Protein abundance in human RKO colorectal carcinoma cells treated with DMSO vehicle (1 to 374 of 5247)

RKO is a human colorectal carcinoma cell line widely used in cancer biology. These cells were grown in culture and exposed to DMSO alone for 24 hours, serving as the vehicle control for a study of the carbonic anhydrase inhibitor ethoxzolamide. Whole-cell lysates were digested with trypsin and measured by label-free mass spectrometry.

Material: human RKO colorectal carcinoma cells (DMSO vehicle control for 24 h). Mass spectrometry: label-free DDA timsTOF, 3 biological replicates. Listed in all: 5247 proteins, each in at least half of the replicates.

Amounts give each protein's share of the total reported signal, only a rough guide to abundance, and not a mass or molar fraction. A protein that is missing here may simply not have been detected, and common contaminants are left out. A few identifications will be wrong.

H4C1 – Histone H4 [P62805] [1.9%]
ACTB – Actin, cytoplasmic 1 [P60709] [1.8%]
HSP90AB1 – Heat shock protein HSP 90-beta [P08238] [1.6%]
H2BC26 – Histone H2B type 3-B [Q8N257] [1.3%]
HSPA8 – Heat shock cognate 71 kDa protein [P11142] [1.3%]
EEF1A1 – Elongation factor 1-alpha 1 [P68104] [1.1%]
ENO1 – Alpha-enolase [P06733] [1%]
H1-4 – Histone H1.4 [P10412] [1%]
GAPDH – Glyceraldehyde-3-phosphate dehydrogenase [P04406] [0.99%]
H2AC20 – Histone H2A type 2-C [Q16777] [0.98%]
H3-7 – Histone H3-7 [Q5TEC6] [0.9%]
HSPD1 – 60 kDa heat shock protein, mitochondrial [P10809] [0.82%]
PKM – Pyruvate kinase PKM [P14618] [0.81%]
HSPA5 – Endoplasmic reticulum chaperone BiP [P11021] [0.72%]
EEF2 – Elongation factor 2 [P13639] [0.62%]
ALDOA – Fructose-bisphosphate aldolase A [P04075] [0.54%]
FLNA – Filamin-A [P21333] [0.5%]
HSPA9 – Stress-70 protein, mitochondrial [P38646] [0.49%]
MYH9 – Myosin-9 [P35579] [0.49%]
LDHB – L-lactate dehydrogenase B chain [P07195] [0.45%]
NCL – Nucleolin [P19338] [0.44%]
TUBA1C – Tubulin alpha-1C chain [Q9BQE3] [0.44%]
AHNAK – Neuroblast differentiation-associated protein AHNAK [Q09666] [0.42%]
TUBB4B – Tubulin beta-4B chain [P68371] [0.39%]
YWHAZ – 14-3-3 protein zeta/delta [P63104] [0.37%]
PDIA3 – Protein disulfide-isomerase A3 [P30101] [0.36%]
ANXA2 – Annexin A2 [P07355] [0.36%]
PGK1 – Phosphoglycerate kinase 1 [P00558] [0.33%]
HNRNPA2B1 – Heterogeneous nuclear ribonucleoproteins A2/B1 [P22626] [0.3%]
DDX21 – Nucleolar RNA helicase 2 [Q9NR30] [0.29%]
FLNB – Filamin-B [O75369] [0.29%]
HSP90AA1 – Heat shock protein HSP 90-alpha [P07900] [0.28%]
H2BC5 – Histone H2B type 1-D [P58876] [0.28%]
CFL1 – Cofilin-1 [P23528] [0.28%]
RPS3A – Small ribosomal subunit protein eS1 [P61247] [0.28%]
HNRNPU – Heterogeneous nuclear ribonucleoprotein U [Q00839] [0.27%]
HNRNPK – Heterogeneous nuclear ribonucleoprotein K [P61978] [0.27%]
RPL4 – Large ribosomal subunit protein uL4 [P36578] [0.26%]
LDHA – L-lactate dehydrogenase A chain [P00338] [0.26%]
ATP5F1A – ATP synthase F(1) complex subunit alpha, mitochondrial [P25705] [0.26%]
HSPA1A – Heat shock 70 kDa protein 1A [P0DMV8] [0.26%]
HSP90B1 – Endoplasmin [P14625] [0.25%]
HMGA1 – High mobility group protein HMG-I/HMG-Y [P17096] [0.25%]
ATP5F1B – ATP synthase F(1) complex subunit beta, mitochondrial [P06576] [0.25%]
HNRNPM – Heterogeneous nuclear ribonucleoprotein M [P52272] [0.25%]
STIP1 – Stress-induced-phosphoprotein 1 [P31948] [0.25%]
CCT8 – T-complex protein 1 subunit theta [P50990] [0.25%]
NOL11 – Nucleolar protein 11 [Q9H8H0] [0.25%]
PFN1 – Profilin-1 [P07737] [0.24%]
RPS3 – Small ribosomal subunit protein uS3 [P23396] [0.24%]
RPL7A – Large ribosomal subunit protein eL8 [P62424] [0.24%]
RPS27A – Ubiquitin-ribosomal protein eS31 fusion protein [P62979] [0.22%]
ACTN1 – Alpha-actinin-1 [P12814] [0.22%]
PRKDC – DNA-dependent protein kinase catalytic subunit [P78527] [0.22%]
HNRNPA1 – Heterogeneous nuclear ribonucleoprotein A1 [P09651] [0.22%]
MDH2 – Malate dehydrogenase, mitochondrial [P40926] [0.21%]
HSPA4 – Heat shock 70 kDa protein 4 [P34932] [0.21%]
EEF1G – Elongation factor 1-gamma [P26641] [0.21%]
PLEC – Plectin [Q15149] [0.21%]
FASN – Fatty acid synthase [P49327] [0.21%]
HNRNPC – Heterogeneous nuclear ribonucleoproteins C1/C2 [P07910] [0.2%]
ILF3 – Interleukin enhancer-binding factor 3 [Q12906] [0.2%]
NME2 – Nucleoside diphosphate kinase B [P22392] [0.2%]
VCP – Transitional endoplasmic reticulum ATPase [P55072] [0.2%]
TOP1 – DNA topoisomerase 1 [P11387] [0.2%]
TPI1 – Triosephosphate isomerase [P60174] [0.2%]
EIF4A1 – Eukaryotic initiation factor 4A-I [P60842] [0.19%]
RPL13 – Large ribosomal subunit protein eL13 [P26373] [0.19%]
UBA1 – Ubiquitin-like modifier-activating enzyme 1 [P22314] [0.19%]
TUFM – Elongation factor Tu, mitochondrial [P49411] [0.19%]
XRCC6 – X-ray repair cross-complementing protein 6 [P12956] [0.19%]
PDIA4 – Protein disulfide-isomerase A4 [P13667] [0.18%]
CLTC – Clathrin heavy chain 1 [Q00610] [0.18%]
TLN1 – Talin-1 [Q9Y490] [0.18%]
RPS4X – Small ribosomal subunit protein eS4, X isoform [P62701] [0.17%]
RPL6 – Large ribosomal subunit protein eL6 [Q02878] [0.17%]
MKI67 – Proliferation marker protein Ki-67 [P46013] [0.17%]
PRDX1 – Peroxiredoxin-1 [Q06830] [0.17%]
DYNC1H1 – Cytoplasmic dynein 1 heavy chain 1 [Q14204] [0.17%]
H3C1 – Histone H3.1 [P68431] [0.17%]
RSL1D1 – Ribosomal L1 domain-containing protein 1 [O76021] [0.17%]
RPL12 – Large ribosomal subunit protein uL11 [P30050] [0.17%]
TRIM28 – Transcription intermediary factor 1-beta [Q13263] [0.16%]
PA2G4 – Proliferation-associated protein 2G4 [Q9UQ80] [0.16%]
RPS2 – Small ribosomal subunit protein uS5 [P15880] [0.16%]
LMNA – Prelamin-A/C [P02545] [0.16%]
RPL23 – Large ribosomal subunit protein uL14 [P62829] [0.16%]
CAND1 – Cullin-associated NEDD8-dissociated protein 1 [Q86VP6] [0.16%]
TKT – Transketolase [P29401] [0.16%]
RPS6 – Small ribosomal subunit protein eS6 [P62753] [0.16%]
RPL7 – Large ribosomal subunit protein uL30 [P18124] [0.15%]
SRRM2 – Serine/arginine repetitive matrix protein 2 [Q9UQ35] [0.15%]
PPIB – Peptidyl-prolyl cis-trans isomerase B [P23284] [0.15%]
CCT2 – T-complex protein 1 subunit beta [P78371] [0.15%]
DHX9 – ATP-dependent RNA helicase A [Q08211] [0.15%]
NONO – Non-POU domain-containing octamer-binding protein [Q15233] [0.15%]
RPL8 – Large ribosomal subunit protein uL2 [P62917] [0.15%]
EPRS1 – Bifunctional glutamate/proline--tRNA ligase [P07814] [0.14%]
SFPQ – Splicing factor, proline- and glutamine-rich [P23246] [0.14%]
DDX17 – Probable ATP-dependent RNA helicase DDX17 [Q92841] [0.14%]
YBX1 – Y-box-binding protein 1 [P67809] [0.14%]
RPS9 – Small ribosomal subunit protein uS4 [P46781] [0.14%]
YWHAE – 14-3-3 protein epsilon [P62258] [0.14%]
INPP1 – Inositol polyphosphate 1-phosphatase [P49441] [0.14%]
PCBP1 – Poly(rC)-binding protein 1 [Q15365] [0.14%]
PGAM1 – Phosphoglycerate mutase 1 [P18669] [0.14%]
RPL11 – Large ribosomal subunit protein uL5 [P62913] [0.14%]
GPI – Glucose-6-phosphate isomerase [P06744] [0.14%]
XRCC5 – X-ray repair cross-complementing protein 5 [P13010] [0.14%]
MAP4 – Microtubule-associated protein 4 [P27816] [0.14%]
NUDC – Nuclear migration protein nudC [Q9Y266] [0.14%]
LCP1 – Plastin-2 [P13796] [0.14%]
ACTN4 – Alpha-actinin-4 [O43707] [0.13%]
TPR – Nucleoprotein TPR [P12270] [0.13%]
RPLP0 – Large ribosomal subunit protein uL10 [P05388] [0.13%]
RAN – GTP-binding nuclear protein Ran [P62826] [0.13%]
GCN1 – Stalled ribosome sensor GCN1 [Q92616] [0.13%]
RPL10A – Large ribosomal subunit protein uL1 [P62906] [0.13%]
RPL18 – Large ribosomal subunit protein eL18 [Q07020] [0.13%]
HMGB1 – High mobility group protein B1 [P09429] [0.13%]
PABPC1 – Polyadenylate-binding protein 1 [P11940] [0.13%]
CAP1 – Adenylyl cyclase-associated protein 1 [Q01518] [0.13%]
RPL23A – Large ribosomal subunit protein uL23 [P62750] [0.13%]
RPN1 – Dolichyl-diphosphooligosaccharide--protein glycosyltransferase subunit 1 [P04843] [0.13%]
CCT4 – T-complex protein 1 subunit delta [P50991] [0.13%]
CORO1C – Coronin-1C [Q9ULV4] [0.13%]
EIF3A – Eukaryotic translation initiation factor 3 subunit A [Q14152] [0.13%]
CCT3 – T-complex protein 1 subunit gamma [P49368] [0.13%]
FABP5 – Fatty acid-binding protein 5 [Q01469] [0.13%]
PSMD2 – 26S proteasome non-ATPase regulatory subunit 2 [Q13200] [0.13%]
PARP1 – Poly [ADP-ribose] polymerase 1 [P09874] [0.13%]
RACK1 – Small ribosomal subunit protein RACK1 [P63244] [0.12%]
SPTAN1 – Spectrin alpha chain, non-erythrocytic 1 [Q13813] [0.12%]
ITGB1 – Integrin beta-1 [P05556] [0.12%]
NPM1 – Nucleophosmin [P06748] [0.12%]
RPL5 – Large ribosomal subunit protein uL18 [P46777] [0.12%]
CSE1L – Exportin-2 [P55060] [0.12%]
LMNB1 – Lamin-B1 [P20700] [0.12%]
TCP1 – T-complex protein 1 subunit alpha [P17987] [0.12%]
OGFOD1 – Prolyl 3-hydroxylase OGFOD1 [Q8N543] [0.12%]
RPL3 – Large ribosomal subunit protein uL3 [P39023] [0.12%]
ACTC1 – Actin, alpha cardiac muscle 1 [P68032] [0.11%]
CALR – Calreticulin [P27797] [0.11%]
LRPPRC – Leucine-rich PPR motif-containing protein, mitochondrial [P42704] [0.11%]
RPS20 – Small ribosomal subunit protein uS10 [P60866] [0.11%]
RPS25 – Small ribosomal subunit protein eS25 [P62851] [0.11%]
MATR3 – Matrin-3 [P43243] [0.11%]
HNRNPA3 – Heterogeneous nuclear ribonucleoprotein A3 [P51991] [0.11%]
PRPF8 – Pre-mRNA-processing-splicing factor 8 [Q6P2Q9] [0.11%]
ALDH18A1 – Delta-1-pyrroline-5-carboxylate synthase [P54886] [0.11%]
RPL13A – Large ribosomal subunit protein uL13 [P40429] [0.11%]
SF3B1 – Splicing factor 3B subunit 1 [O75533] [0.11%]
RPS18 – Small ribosomal subunit protein uS13 [P62269] [0.11%]
GDI2 – Rab GDP dissociation inhibitor beta [P50395] [0.11%]
DHX15 – ATP-dependent RNA helicase DHX15 [O43143] [0.11%]
GOT2 – Aspartate aminotransferase, mitochondrial [P00505] [0.11%]
AHCY – Adenosylhomocysteinase [P23526] [0.11%]
CCT5 – T-complex protein 1 subunit epsilon [P48643] [0.11%]
PHB2 – Prohibitin-2 [Q99623] [0.1%]
MTHFD1 – C-1-tetrahydrofolate synthase, cytoplasmic [P11586] [0.1%]
HNRNPL – Heterogeneous nuclear ribonucleoprotein L [P14866] [0.1%]
H1-2 – Histone H1.2 [P16403] [0.1%]
TMPO – Lamina-associated polypeptide 2, isoform alpha [P42166] [0.1%]
IFI16 – Gamma-interferon-inducible protein 16 [Q16666] [0.1%]
NOP2 – 28S rRNA (cytosine(4447)-C(5))-methyltransferase [P46087] [0.1%]
RPS13 – Small ribosomal subunit protein uS15 [P62277] [0.1%]
RPS8 – Small ribosomal subunit protein eS8 [P62241] [0.1%]
CACYBP – Calcyclin-binding protein [Q9HB71] [0.1%]
PAICS – Bifunctional phosphoribosylaminoimidazole carboxylase/phosphoribosylaminoimidazole succinocarboxamide synthetase [P22234] [0.1%]
SND1 – Staphylococcal nuclease domain-containing protein 1 [Q7KZF4] [0.1%]
SHMT2 – Serine hydroxymethyltransferase, mitochondrial [P34897] [0.1%]
CCT7 – T-complex protein 1 subunit eta [Q99832] [0.1%]
CCT6A – T-complex protein 1 subunit zeta [P40227] [0.099%]
RBMX – RNA-binding motif protein, X chromosome [P38159] [0.098%]
TCOF1 – Treacle protein [Q13428] [0.098%]
ANXA5 – Annexin A5 [P08758] [0.098%]
PSMC1 – 26S proteasome regulatory subunit 4 [P62191] [0.097%]
FKBP4 – Peptidyl-prolyl cis-trans isomerase FKBP4 [Q02790] [0.097%]
HMGB2 – High mobility group protein B2 [P26583] [0.097%]
STK38L – Serine/threonine-protein kinase 38-like [Q9Y2H1] [0.096%]
DDX3X – ATP-dependent RNA helicase DDX3X [O00571] [0.096%]
SF3A1 – Splicing factor 3A subunit 1 [Q15459] [0.095%]
RPS19 – Small ribosomal subunit protein eS19 [P39019] [0.095%]
SNRNP200 – U5 small nuclear ribonucleoprotein 200 kDa helicase [O75643] [0.094%]
RPS11 – Small ribosomal subunit protein uS17 [P62280] [0.094%]
ATP1A1 – Sodium/potassium-transporting ATPase subunit alpha-1 [P05023] [0.094%]
HNRNPF – Heterogeneous nuclear ribonucleoprotein F [P52597] [0.092%]
EEF1D – Elongation factor 1-delta [P29692] [0.092%]
HNRNPH1 – Heterogeneous nuclear ribonucleoprotein H [P31943] [0.092%]
PTBP1 – Polypyrimidine tract-binding protein 1 [P26599] [0.091%]
RPS14 – Small ribosomal subunit protein uS11 [P62263] [0.091%]
DDX5 – Probable ATP-dependent RNA helicase DDX5 [P17844] [0.091%]
EIF4G1 – Eukaryotic translation initiation factor 4 gamma 1 [Q04637] [0.091%]
ATP2A2 – Sarcoplasmic/endoplasmic reticulum calcium ATPase 2 [P16615] [0.091%]
SLC25A5 – ADP/ATP translocase 2 [P05141] [0.091%]
RPL10 – Large ribosomal subunit protein uL16 [P27635] [0.091%]
HADHA – Trifunctional enzyme subunit alpha, mitochondrial [P40939] [0.09%]
PSMC2 – 26S proteasome regulatory subunit 7 [P35998] [0.09%]
RPL17 – Large ribosomal subunit protein uL22 [P18621] [0.089%]
RPL32 – Large ribosomal subunit protein eL32 [P62910] [0.089%]
PPIA – Peptidyl-prolyl cis-trans isomerase A [P62937] [0.088%]
VDAC1 – Non-selective voltage-gated ion channel VDAC1 [P21796] [0.088%]
PSMD11 – 26S proteasome non-ATPase regulatory subunit 11 [O00231] [0.087%]
EIF2S3 – Eukaryotic translation initiation factor 2 subunit 3 [P41091] [0.087%]
VDAC2 – Non-selective voltage-gated ion channel VDAC2 [P45880] [0.087%]
IMMT – MICOS complex subunit MIC60 [Q16891] [0.087%]
ALDOC – Fructose-bisphosphate aldolase C [P09972] [0.086%]
SPTBN1 – Spectrin beta chain, non-erythrocytic 1 [Q01082] [0.086%]
RPS5 – Small ribosomal subunit protein uS7 [P46782] [0.086%]
SLC25A3 – Solute carrier family 25 member 3 [Q00325] [0.086%]
NUMA1 – Nuclear mitotic apparatus protein 1 [Q14980] [0.086%]
EFTUD2 – 116 kDa U5 small nuclear ribonucleoprotein component [Q15029] [0.086%]
CDC37 – Hsp90 co-chaperone Cdc37 [Q16543] [0.085%]
HNRNPR – Heterogeneous nuclear ribonucleoprotein R [O43390] [0.084%]
ILF2 – Interleukin enhancer-binding factor 2 [Q12905] [0.084%]
RUVBL2 – RuvB-like 2 [Q9Y230] [0.084%]
RPL26 – Large ribosomal subunit protein uL24 [P61254] [0.083%]
RPL27A – Large ribosomal subunit protein uL15 [P46776] [0.083%]
KHSRP – Far upstream element-binding protein 2 [Q92945] [0.083%]
RANBP2 – E3 SUMO-protein ligase RanBP2 [P49792] [0.083%]
CANX – Calnexin [P27824] [0.082%]
WDR1 – WD repeat-containing protein 1 [O75083] [0.082%]
VARS1 – Valine--tRNA ligase [P26640] [0.081%]
SUPT16H – FACT complex subunit SPT16 [Q9Y5B9] [0.081%]
IARS1 – Isoleucine--tRNA ligase, cytoplasmic [P41252] [0.081%]
RPSA – Small ribosomal subunit protein uS2 [P08865] [0.08%]
CLIC1 – Chloride intracellular channel protein 1 [O00299] [0.079%]
TALDO1 – Transaldolase [P37837] [0.079%]
PSMD1 – 26S proteasome non-ATPase regulatory subunit 1 [Q99460] [0.079%]
RPL15 – Large ribosomal subunit protein eL15 [P61313] [0.079%]
RPL18A – Large ribosomal subunit protein eL20 [Q02543] [0.078%]
EZR – Ezrin [P15311] [0.078%]
FH – Fumarate hydratase, mitochondrial [P07954] [0.077%]
RPL24 – Large ribosomal subunit protein eL24 [P83731] [0.077%]
SF3B2 – Splicing factor 3B subunit 2 [Q13435] [0.077%]
RPL27 – Large ribosomal subunit protein eL27 [P61353] [0.077%]
RBM14 – RNA-binding protein 14 [Q96PK6] [0.077%]
MACROH2A1 – Core histone macro-H2A.1 [O75367] [0.076%]
MYBBP1A – Myb-binding protein 1A [Q9BQG0] [0.076%]
MTAP – S-methyl-5'-thioadenosine phosphorylase [Q13126] [0.076%]
GART – Trifunctional purine biosynthetic protein adenosine-3 [P22102] [0.076%]
BCAP31 – B-cell receptor-associated protein 31 [P51572] [0.076%]
RPL19 – Large ribosomal subunit protein eL19 [P84098] [0.076%]
HSPE1 – 10 kDa heat shock protein, mitochondrial [P61604] [0.075%]
YWHAB – 14-3-3 protein beta/alpha [P31946] [0.075%]
ACLY – ATP-citrate synthase [P53396] [0.075%]
SMARCA5 – SWI/SNF-related matrix-associated actin-dependent regulator of chromatin subfamily A member 5 [O60264] [0.075%]
FUS – RNA-binding protein FUS [P35637] [0.075%]
RPS10 – Small ribosomal subunit protein eS10 [P46783] [0.074%]
H2AZ1 – Histone H2A.Z [P0C0S5] [0.074%]
SF3B3 – Splicing factor 3B subunit 3 [Q15393] [0.074%]
MTDH – Protein LYRIC [Q86UE4] [0.074%]
TRAP1 – Heat shock protein 75 kDa, mitochondrial [Q12931] [0.074%]
KIF5B – Kinesin-1 heavy chain [P33176] [0.074%]
EIF4A3 – Eukaryotic initiation factor 4A-III [P38919] [0.073%]
PSMD13 – 26S proteasome non-ATPase regulatory subunit 13 [Q9UNM6] [0.073%]
ATIC – Bifunctional purine biosynthesis protein ATIC [P31939] [0.073%]
GSTO1 – Glutathione S-transferase omega-1 [P78417] [0.073%]
G3BP1 – Ras GTPase-activating protein-binding protein 1 [Q13283] [0.072%]
SRSF2 – Serine/arginine-rich splicing factor 2 [Q01130] [0.072%]
ARHGDIA – Rho GDP-dissociation inhibitor 1 [P52565] [0.072%]
NOP58 – Nucleolar protein 58 [Q9Y2X3] [0.072%]
AARS1 – Alanine--tRNA ligase, cytoplasmic [P49588] [0.072%]
RPL28 – Large ribosomal subunit protein eL28 [P46779] [0.071%]
HNRNPD – Heterogeneous nuclear ribonucleoprotein D0 [Q14103] [0.071%]
IMPDH2 – Inosine-5'-monophosphate dehydrogenase 2 [P12268] [0.071%]
CS – Citrate synthase, mitochondrial [O75390] [0.07%]
MCM3 – DNA replication licensing factor MCM3 [P25205] [0.07%]
PDCD11 – Protein RRP5 homolog [Q14690] [0.069%]
EFL1 – Elongation factor-like GTPase 1 [Q7Z2Z2] [0.069%]
MCM6 – DNA replication licensing factor MCM6 [Q14566] [0.069%]
SNRPD2 – Small nuclear ribonucleoprotein Sm D2 [P62316] [0.069%]
TOMM34 – Mitochondrial import receptor subunit TOM34 [Q15785] [0.069%]
MCM4 – DNA replication licensing factor MCM4 [P33991] [0.068%]
FBL – rRNA 2'-O-methyltransferase fibrillarin [P22087] [0.068%]
LARS1 – Leucine--tRNA ligase, cytoplasmic [Q9P2J5] [0.068%]
CHD4 – Chromodomain-helicase-DNA-binding protein 4 [Q14839] [0.068%]
UAP1 – UDP-N-acetylhexosamine pyrophosphorylase [Q16222] [0.067%]
NOP56 – Nucleolar protein 56 [O00567] [0.067%]
PHB1 – Prohibitin 1 [P35232] [0.067%]
RPS15A – Small ribosomal subunit protein uS8 [P62244] [0.067%]
CAD – Multifunctional protein CAD [P27708] [0.067%]
RUVBL1 – RuvB-like 1 [Q9Y265] [0.067%]
YARS1 – Tyrosine--tRNA ligase, cytoplasmic [P54577] [0.066%]
PTPN1 – Tyrosine-protein phosphatase non-receptor type 1 [P18031] [0.066%]
LMNB2 – Lamin-B2 [Q03252] [0.066%]
RRBP1 – Ribosome-binding protein 1 [Q9P2E9] [0.066%]
PSMA1 – Proteasome subunit alpha type-1 [P25786] [0.065%]
RALY – RNA-binding protein Raly [Q9UKM9] [0.065%]
PDCD6IP – Programmed cell death 6-interacting protein [Q8WUM4] [0.065%]
CPNE3 – Copine-3 [O75131] [0.064%]
PUF60 – Poly(U)-binding-splicing factor PUF60 [Q9UHX1] [0.064%]
UPP1 – Uridine phosphorylase 1 [Q16831] [0.064%]
DARS1 – Aspartate--tRNA ligase, cytoplasmic [P14868] [0.063%]
P4HB – Protein disulfide-isomerase [P07237] [0.063%]
HSPB1 – Heat shock protein beta-1 [P04792] [0.063%]
PARK7 – Parkinson disease protein 7 [Q99497] [0.063%]
MACF1 – Microtubule-actin cross-linking factor 1, isoforms 1/2/3/4/5 [Q9UPN3] [0.063%]
RPS15 – Small ribosomal subunit protein uS19 [P62841] [0.063%]
NOLC1 – Nucleolar and coiled-body phosphoprotein 1 [Q14978] [0.063%]
SAFB – Scaffold attachment factor B1 [Q15424] [0.063%]
TARS1 – Threonine--tRNA ligase 1, cytoplasmic [P26639] [0.063%]
NAT10 – RNA cytidine acetyltransferase [Q9H0A0] [0.062%]
RCC1 – Regulator of chromosome condensation [P18754] [0.062%]
VCL – Vinculin [P18206] [0.062%]
DDX39B – Spliceosome RNA helicase DDX39B [Q13838] [0.062%]
POP1 – Ribonucleases P/MRP protein subunit POP1 [Q99575] [0.062%]
EIF5A – Eukaryotic translation initiation factor 5A-1 [P63241] [0.061%]
DLD – Dihydrolipoyl dehydrogenase, mitochondrial [P09622] [0.061%]
CYFIP1 – Cytoplasmic FMR1-interacting protein 1 [Q7L576] [0.061%]
FECH – Ferrochelatase, mitochondrial [P22830] [0.061%]
CALD1 – Caldesmon [Q05682] [0.061%]
SERBP1 – SERPINE1 mRNA-binding protein 1 [Q8NC51] [0.061%]
HMGN2 – Non-histone chromosomal protein HMG-17 [P05204] [0.061%]
EIF3C – Eukaryotic translation initiation factor 3 subunit C [Q99613] [0.061%]
YWHAQ – 14-3-3 protein theta [P27348] [0.061%]
HADHB – Trifunctional enzyme subunit beta, mitochondrial [P55084] [0.061%]
H1-3 – Histone H1.3 [P16402] [0.06%]
RPL14 – Large ribosomal subunit protein eL14 [P50914] [0.06%]
MDH1 – Malate dehydrogenase, cytoplasmic [P40925] [0.06%]
EIF2S1 – Eukaryotic translation initiation factor 2 subunit 1 [P05198] [0.059%]
GLUD1 – Glutamate dehydrogenase 1, mitochondrial [P00367] [0.059%]
PRDX6 – Peroxiredoxin-6 [P30041] [0.059%]
MTA2 – Metastasis-associated protein MTA2 [O94776] [0.059%]
RPL31 – Large ribosomal subunit protein eL31 [P62899] [0.059%]
RARS1 – Arginine--tRNA ligase, cytoplasmic [P54136] [0.059%]
OXCT1 – Succinyl-CoA:3-ketoacid coenzyme A transferase 1, mitochondrial [P55809] [0.058%]
HYOU1 – Hypoxia up-regulated protein 1 [Q9Y4L1] [0.058%]
PRPF19 – Pre-mRNA-processing factor 19 [Q9UMS4] [0.058%]
HCFC1 – Host cell factor 1 [P51610] [0.058%]
SSB – Lupus La protein [P05455] [0.058%]
FSCN1 – Fascin [Q16658] [0.058%]
LONP1 – Lon protease homolog, mitochondrial [P36776] [0.058%]
IQGAP1 – Ras GTPase-activating-like protein IQGAP1 [P46940] [0.058%]
BCLAF1 – Bcl-2-associated transcription factor 1 [Q9NYF8] [0.058%]
FUBP3 – Far upstream element-binding protein 3 [Q96I24] [0.057%]
MCM2 – DNA replication licensing factor MCM2 [P49736] [0.057%]
TPP2 – Tripeptidyl-peptidase 2 [P29144] [0.057%]
CHORDC1 – Cysteine and histidine-rich domain-containing protein 1 [Q9UHD1] [0.057%]
STRAP – Serine-threonine kinase receptor-associated protein [Q9Y3F4] [0.057%]
NSUN2 – RNA cytosine C(5)-methyltransferase NSUN2 [Q08J23] [0.057%]
RTCB – RNA-splicing ligase RtcB homolog [Q9Y3I0] [0.057%]
KTN1 – Kinectin [Q86UP2] [0.057%]
TUBB – Tubulin beta chain [P07437] [0.056%]
PEBP1 – Phosphatidylethanolamine-binding protein 1 [P30086] [0.056%]
CTTN – Src substrate cortactin [Q14247] [0.056%]
PGD – 6-phosphogluconate dehydrogenase, decarboxylating [P52209] [0.056%]
HDLBP – Vigilin [Q00341] [0.056%]
C2CD2 – C2 domain-containing protein 2 [Q9Y426] [0.056%]
SARS2 – Serine--tRNA ligase, mitochondrial [Q9NP81] [0.056%]
GTPBP4 – GTP-binding protein 4 [Q9BZE4] [0.056%]
ANXA6 – Annexin A6 [P08133] [0.056%]
RPS16 – Small ribosomal subunit protein uS9 [P62249] [0.055%]
SMC1A – Structural maintenance of chromosomes protein 1A [Q14683] [0.055%]
SMC2 – Structural maintenance of chromosomes protein 2 [O95347] [0.055%]
ACTR3 – Actin-related protein 3 [P61158] [0.055%]
RPS7 – Small ribosomal subunit protein eS7 [P62081] [0.055%]
RRP1B – Ribosomal RNA processing protein 1 homolog B [Q14684] [0.055%]
DDX46 – Probable ATP-dependent RNA helicase DDX46 [Q7L014] [0.055%]
DNMT1 – DNA (cytosine-5)-methyltransferase 1 [P26358] [0.055%]
ECPAS – Proteasome adapter and scaffold protein ECM29 [Q5VYK3] [0.055%]
LTA4H – Leukotriene A-4 hydrolase [P09960] [0.055%]
EIF2S2 – Eukaryotic translation initiation factor 2 subunit 2 [P20042] [0.054%]
SMC3 – Structural maintenance of chromosomes protein 3 [Q9UQE7] [0.054%]
SON – Protein SON [P18583] [0.054%]
SRSF1 – Serine/arginine-rich splicing factor 1 [Q07955] [0.054%]
NUP214 – Nuclear pore complex protein Nup214 [P35658] [0.054%]
QARS1 – Glutamine--tRNA ligase [P47897] [0.053%]
RRP12 – RRP12-like protein [Q5JTH9] [0.053%]
RPL35 – Large ribosomal subunit protein uL29 [P42766] [0.053%]
MCM7 – DNA replication licensing factor MCM7 [P33993] [0.053%]
KPNB1 – Importin subunit beta-1 [Q14974] [0.053%]
KARS1 – Lysine--tRNA ligase [Q15046] [0.053%]
RPS23 – Small ribosomal subunit protein uS12 [P62266] [0.053%]

The most abundant proteins are the usual mainstays of a proliferating cultured cell: core histones, cytoplasmic actin, HSP90 and HSC70 chaperones, translation elongation factors and glycolytic enzymes such as enolase, GAPDH and pyruvate kinase. Nucleolar proteins such as nucleolin and DDX21 rank high, in keeping with active ribosome biogenesis. Values are each protein's percentage share of the total measured intensity, not absolute amounts.